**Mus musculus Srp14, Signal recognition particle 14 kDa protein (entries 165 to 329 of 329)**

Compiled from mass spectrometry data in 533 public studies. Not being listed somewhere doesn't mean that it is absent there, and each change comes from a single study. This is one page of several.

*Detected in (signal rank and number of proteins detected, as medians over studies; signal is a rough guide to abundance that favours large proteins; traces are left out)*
embryo head: no. 2800 of 7400 (1 study)
Pfa1 embryonic fibroblasts: no. 1700 of 2800 (1 study)
ileum: no. 2600 of 6100 (1 study)
back skin: no. 2000 of 3600 (1 study)
proximal colon: no. 2500 of 5900 (1 study)
Pfa1 cells: no. 2100 of 4100 (1 study)
fibroblasts: no. 2700 of 6400 (2 studies, 2600 to 2700)
pancreatic cancer cells: no. 2800 of 7100 (1 study)
cecum: no. 2200 of 4200 (1 study)
embryonic cerebral cortex: no. 2700 of 6200 (2 studies, 2600 to 2800)
testis: no. 2700 of 6200 (6 studies, 1200 to 3000)
sublingual gland: no. 2100 of 3900 (1 study)
astrocytes: no. 2800 of 6800 (2 studies, 2400 to 3300)
osteoclasts: no. 2000 of 3400 (1 study)
large intestine: no. 3000 of 7300 (1 study)
mIMCD-3 cells: no. 2500 of 5100 (2 studies, 2200 to 2700)
cerebral cortex: no. 2800 of 6600 (9 studies, middle half 2600 to 3700)
nucleus accumbens: no. 2600 of 5400 (1 study)
tendon: no. 2100 of 3600 (1 study)
MPC3 cells: no. 1800 of 2500 (1 study)
kidney: no. 2800 of 6300 (14 studies, middle half 2500 to 3200)
cardiomyocytes: no. 2700 of 5800 (2 studies, 2500 to 2900)
spleen B cells: no. 2700 of 5900 (2 studies, 2000 to 3400)
femur: no. 2800 of 6200 (1 study)
N9 microglia: no. 2800 of 6300 (1 study)
distal colon: no. 2800 of 6000 (1 study)
muscle: no. 2100 of 3500 (1 study)
lung: no. 2800 of 6300 (15 studies, middle half 2600 to 3500)
AML cells: no. 2700 of 5600 (1 study)
KP-1 cells: no. 2200 of 3600 (1 study)
pelvis: no. 2800 of 6100 (1 study)
mesangial cells: no. 2200 of 3500 (1 study)
head: no. 2800 of 5800 (1 study)
lung neutrophils: no. 2400 of 4200 (1 study)
right ventricle: no. 2600 of 5000 (2 studies, 2400 to 2800)
forearm bone: no. 3000 of 6400 (1 study)
brain: no. 3000 of 6600 (21 studies, middle half 2500 to 3400)
adipose tissue: no. 3000 of 6500 (1 study)
Th17 cells: no. 2600 of 4600 (2 studies, 1800 to 3300)
forebrain: no. 3300 of 7600 (1 study)
embryo: no. 2800 of 5400 (2 studies, 2300 to 3300)
cortical cultures (Mus musculus with Human alphaherpesvirus 1): no. 2400 of 4100 (1 study)
cortical cultures: no. 2500 of 4200 (1 study)
preosteoclasts: no. 2900 of 5600 (1 study)
bone marrow-derived dendritic cells: no. 2200 of 3200 (1 study)
soleus muscle: no. 2700 of 4900 (4 studies, 1400 to 3300)
intestinal epithelial cells: no. 3300 of 7300 (1 study)
cortical neurons (Mus musculus with West Nile virus): no. 2700 of 4800 (1 study)
colon epithelial cells: no. 3300 of 6800 (3 studies, 2300 to 3900)
splenic red pulp macrophages: no. 3200 of 6400 (1 study)
KPK cells: no. 2400 of 3700 (1 study)
alveolar type 2 cells: no. 2400 of 3700 (1 study)
epididymal white adipose tissue: no. 2900 of 5500 (2 studies, 2100 to 3800)
peritoneal mast cells: no. 2700 of 4700 (1 study)
heart: no. 2700 of 4500 (15 studies, middle half 1700 to 3000)
left atrium: no. 2900 of 5300 (2 studies, 2600 to 3200)
retinal progenitor cells: no. 2800 of 4700 (1 study)
podocytes: no. 2400 of 3500 (1 study)
left ventricle: no. 2900 of 4900 (3 studies, 2500 to 3300)
liver sinusoidal endothelial cells: no. 3300 of 6500 (1 study)
Th2 cells: no. 3500 of 7200 (2 studies, 2900 to 4000)
hypothalamus: no. 3200 of 6200 (4 studies, 2100 to 4100)
hippocampal neurons: no. 3500 of 7300 (2 studies, 3100 to 3900)
glomerular endothelial cells: no. 2600 of 4000 (1 study)
B cells: no. 3400 of 6800 (2 studies, 2200 to 4600)
prefrontal cortex: no. 3300 of 6200 (3 studies, 2800 to 3500)
liver endothelial cells: no. 2700 of 4100 (1 study)
midbrain: no. 3000 of 5100 (1 study)
glomeruli: no. 4200 of 9700 (1 study)
late 2-cell embryo: no. 3100 of 5200 (2 studies, 2900 to 3300)
aorta: no. 3000 of 4800 (1 study)
right atrium: no. 3200 of 5500 (2 studies, 3100 to 3300)
gastrocnemius muscle: no. 3000 of 4700 (2 studies, 2500 to 3400)
small intestine epithelium: no. 2800 of 4200 (2 studies, 2500 to 3200)
cortical astrocytes: no. 3500 of 6500 (1 study)
ML-1 cells: no. 3700 of 7100 (1 study)
hippocampus: no. 3500 of 6300 (14 studies, middle half 2700 to 3800)
thalamus: no. 4200 of 8800 (1 study)
late 1-cell embryo: no. 3300 of 5200 (2 studies, 3100 to 3600)
striatum: no. 3800 of 6500 (5 studies, 2200 to 4500)
kidney glomerulus: no. 4500 of 8800 (1 study)
gonadal adipose tissue: no. 3900 of 6400 (1 study)
MH22a cells: no. 4100 of 6300 (1 study)
lung fibroblasts: no. 4300 of 7100 (1 study)

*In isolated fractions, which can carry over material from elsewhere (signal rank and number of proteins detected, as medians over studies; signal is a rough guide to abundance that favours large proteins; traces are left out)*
K7M2 cells, extracellular vesicles: no. 140 of 700 (1 study)
B16-F10 cells, protein aggregates: no. 230 of 1400 (1 study)
RAW264.7 cells, exosomes: no. 180 of 790 (1 study)
bone marrow, cytoplasm: no. 820 of 7300 (1 study)
inferior colliculus, synaptosome-enriched P2 fraction: no. 840 of 4700 (1 study)
C2C12 cells, cytoplasm: no. 1200 of 6900 (1 study)
hepatic stellate cells, cytosol: no. 870 of 3100 (1 study)
embryonic stem cells, nucleus: no. 1000 of 4200 (3 studies, 900 to 1200)
GT1-7 cells, light organelle pellet: no. 950 of 3500 (1 study)
heart left ventricle, soluble fraction: no. 1400 of 5500 (1 study)
gonadal white adipocytes, culture medium: no. 1600 of 6900 (1 study)
mesothelial cells, cytosol: no. 1300 of 4200 (1 study)
brain microvessels, microvascular fragments: no. 2200 of 9100 (1 study)
liver, cytoplasm: no. 1900 of 6600 (1 study)
hippocampus, cytosol: no. 2100 of 7800 (1 study)
cerebral cortex, cytosol: no. 2200 of 8200 (1 study)

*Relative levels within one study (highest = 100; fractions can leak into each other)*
blastocyst 100, morula 56, 8-cell embryo 46, late 2-cell embryo 41, down to MII oocytes 32
liver 100, kidney 89, brain 49
small intestine 100, bone marrow 68, spleen 42, liver 35, down to subcutaneous white adipose tissue 12
dorsal root ganglion 100, dorsal spinal cord 56, sciatic nerve 45, paw skin 37
fractions of 4T1 cells: large extracellular vesicles 100, small extracellular vesicles 99, 2800 g pellet 89, blebbisomes 24, down to motile vesicles 15

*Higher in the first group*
blastocyst vs full-grown oocyte, in blastocysts from C57BL/6J female x PWK/PhJ male mice, cultured in vitro from 8-cell embryos vs full-grown oocytes of C57BL/6J female mice: quantified only in Blastocyst (n=2)
48 h vs 0 h, in mouse embryonic stem cell-derived gastruloids: 1.7× (n=3)
72 h vs 0 h, in mouse embryonic stem cell-derived gastruloids: 2× (n=3)
96 h vs 0 h, in mouse embryonic stem cell-derived gastruloids: 1.8× (n=3)
120 h vs 0 h, in mouse embryonic stem cell-derived gastruloids: 2.1× (n=3)
heterozygous Chchd10 mutant knock-in vs wild type, in heart tissue of mice: 1.5× (n=4)
DEN-induced tumor vs saline-treated liver, in mitochondria isolated from liver of adult C3H/HeJ mice: 3.1× (n=8)
DEN-induced tumor vs nontumor tissue of DEN-treated mice, in mitochondria isolated from liver of adult C3H/HeJ mice: 12× (n=9)
p62 T352A knock-in vs p62 wild type, both with hepatocyte Atg7 knockout, in cytoplasmic fraction of livers from 3-month-old C57BL/6 mice: 1.6×
4F mini-oocytes (day 21) vs in vivo fully grown oocytes, in oocyte-like cells (mini-oocytes) induced in culture from mouse embryonic stem cells vs fully grown oocytes collected from ovaries of mice: 5.1× (n=3)
8F mini-oocytes (day 21) vs in vivo fully grown oocytes, in oocyte-like cells (mini-oocytes) induced in culture from mouse embryonic stem cells vs fully grown oocytes collected from ovaries of mice: 4.8× (n=3)
valinomycin vs vehicle, in mouse NIH-3T3 fibroblasts: 2.1× (n=3)

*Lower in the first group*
high-fat diet vs normal chow diet, in interscapular brown adipose tissue of mice: 1.3× (n=4)
wild-type C. rodentium-attached cells (6 dpi) vs uninfected, in EpCAM+ colonic epithelial cells sorted from distal colon of C57BL/6 mice: 1.3× (n=3)
CRM12 C. rodentium-attached cells (6 dpi) vs uninfected, in EpCAM+ colonic epithelial cells sorted from distal colon of C57BL/6 mice: 1.5× (n=3)
C. rodentium-attached vs non-attached cells, wild-type infection at 6 dpi, in EpCAM+ colonic epithelial cells sorted from distal colon of C57BL/6 mice: 1.7× (n=3)
C. rodentium-attached vs non-attached cells, CRM12 infection at 6 dpi, in EpCAM+ colonic epithelial cells sorted from distal colon of C57BL/6 mice: 1.7× (n=3)
differentiated enterocyte-like state (Wnt inhibition with IWP-2) vs crypt-like state (Wnt stimulation with CHIR99021), in mini-gut organoids grown from mouse Lgr5+ intestinal stem cells in Matrigel: 1.7× (n=3)
Coxiella burnetii infection vs uninfected, in extracellular vesicles from J774 mouse macrophage cultures: 2.9×
30% caloric restriction vs ad libitum feeding, both with vehicle, in kidney of adult male C57Bl6 mice: quantified only in ad libitum (n=5)
postnatal day 30 vs postnatal day 1, wild type, in whole lenses of postnatal day 30 C57BL/6J mice vs whole lenses of postnatal day 1 C57BL/6J mice: 1.4× (n=3)
Western diet with sugar water vs low-fat control diet, in liver of adult male B6129SF1/J mice: 4.3× (n=10)
hepatocyte-specific Atg7 knockout vs control, in cytoplasmic fraction of livers from 3-month-old C57BL/6 mice: 1.5×
32 °C vs 37 °C, both in 350 mOsm/l medium, in quiescent primary lung fibroblasts from mice, grown to confluence in culture: 1.3× (n=2)
valinomycin with oleic acid vs valinomycin alone, in mouse NIH-3T3 fibroblasts: 2.9× (n=3)
postnatal day 5 vs day 2, in oocytes isolated from mouse ovaries: 1.5× (n=6)
24 h 2D culture of primary hepatocytes vs whole liver, in primary hepatocytes isolated from liver of adult male C57BL/6NTac mice and 2D-cultured vs liver of adult male C57BL/6NTac mice: 1.7× (n=8)
Ube2h conditional knockout (Vav1-Cre) vs wild type, in sorted blood reticulocytes of mice: 1.4× (n=3)
14-week-old vs 4-week-old females, in sciatic nerve of C57BL/6J mice: 1.6× (n=3)
early pachytene vs zygotene spermatocytes, in sorted male germ cells from mouse testis: 1.6× (n=3)

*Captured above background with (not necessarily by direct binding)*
EU-labelled vs no-EU control, 6 h of NANOG degradation, in EU-RNA click-chemistry pull-downs from mouse embryonic stem cells: quantified only in EU 6 h (n=3)
HDAC6 pull-down in wild-type vs HDAC6 knockout cells, both treated with cytochalasin D, in anti-HDAC6 pull-downs from mouse fibroblast cells: 9.6× (n=3)
HA ribosome pull-down vs control without HA, sham surgery, in TRAP eluates from hearts of RiboTag mice: 2.8× (n=4)
HA ribosome pull-down vs control without HA, after transverse aortic constriction, in TRAP eluates from hearts of RiboTag mice: 3× (n=4)
Biotin-pd7SK pull-down vs scrambled Biotin-scr control, in streptavidin pull-downs with biotinylated RNA oligonucleotides from lysate of mouse NSC-34 cells: quantified only in 7SK pull-down (n=3)
p3xFlag-HMGB1 pull-down vs non-tagged HMGB1 control, both LPS-treated, in anti-FLAG pull-downs from culture supernatant of mouse SIM-A9 microglial cells with doxycycline-induced HMGB1 expression: 5.8× (n=3)
EED pull-down from wild-type vs Eed knockout cells, in anti-EED pull-downs from mouse trophoblast stem cells: quantified only in wild type (n=3)

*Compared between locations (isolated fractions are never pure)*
MoVes vs small EVs, in extracellular vesicles from mouse 4T1 breast cancer cells: 6× lower (n=3)
MoVes vs large EVs, in extracellular vesicles from mouse 4T1 breast cancer cells: 7.8× lower (n=3)
isolated brain endothelial cells vs full brain tissue, in Mus musculus: 1.9× higher (n=4)
dorsal spinal cord vs dorsal root ganglia, in Mus musculus: 1.7× lower (n=6)
kidney vs brain, in Mus musculus: 1.8× higher (n=2)
kidney vs liver, ZT4, in Mus musculus nuclear extract: 1.8× lower (n=3)
kidney vs liver, ZT7, in Mus musculus nuclear extract: 2.2× lower (n=3)
kidney vs liver, ZT10, in Mus musculus nuclear extract: 2.2× lower (n=3)
liver vs brain, in Mus musculus: 2× higher (n=2)
lung vs liver, ZT7, in Mus musculus nuclear extract: 2.9× lower (n=3)
nucleus vs cytosol, in mouse neural stem cells: 1.7× lower (n=4)

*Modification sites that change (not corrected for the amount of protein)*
S44 phosphorylation (P16254): dexamethasone vs untreated, both insulin-stimulated, in mouse 3T3-L1 adipocytes differentiated in culture: 2.3× higher (n=4)
S44 phosphorylation (P16254): dexamethasone vs untreated, both unstimulated, in mouse 3T3-L1 adipocytes differentiated in culture: 2.4× higher (n=4)
S44 phosphorylation (P16254): 450 mOsm/l medium vs 350 mOsm/l control, both at 37 °C, in quiescent primary lung fibroblasts from mice, grown to confluence in culture: 1.7× higher (n=2)
S44 phosphorylation (P16254): norepinephrine (30 min) vs untreated, in isolated pancreatic islets of mice: 1.4× lower (n=3)
S45 phosphorylation (P16254): dexamethasone vs untreated, both insulin-stimulated, in mouse 3T3-L1 adipocytes differentiated in culture: 2.3× higher (n=4)
S45 phosphorylation (P16254): dexamethasone vs untreated, both unstimulated, in mouse 3T3-L1 adipocytes differentiated in culture: 2.4× higher (n=4)
S45 phosphorylation (P16254): enalapril and metoprolol vs saline, in sham-operated mice, in left ventricle tissue of adult mice: 2.8× lower (n=6)
S45 phosphorylation (P16254): long-acting glucagon analogue vs vehicle, chow diet, in liver of mice: 3× higher (n=4)
S45 phosphorylation (P16254): compound 258 (2 h) vs vehicle (2 h), in muscle bundles of mice: 5.5× higher (n=5)
S45 phosphorylation (P16254): compound 258 (30 min) vs vehicle (30 min), in muscle bundles of mice: 3.7× higher (n=5)
S45 phosphorylation (P16254): day 3 vs day 1 after plating, Erk1 R84H, in mouse NIH3T3 cell clones stably expressing human Erk1: 2.7× higher (n=3)
S45 phosphorylation (P16254): norepinephrine (30 min) vs untreated, in isolated pancreatic islets of mice: 1.5× lower (n=3)